**Flapper, isoform A (flap) in Drosophila melanogaster**

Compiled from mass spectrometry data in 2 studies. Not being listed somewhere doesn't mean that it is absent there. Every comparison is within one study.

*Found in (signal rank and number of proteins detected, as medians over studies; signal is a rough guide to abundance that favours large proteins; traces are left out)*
prepupa — #2800 of 6900 (1 study)
larva — #2600 of 5000 (1 study)

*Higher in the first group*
whole third instar Drosophila melanogaster larvae; POLγ exonuclease-deficient mtDNA mutator vs tamas wild-type control: 1.7× (n=4)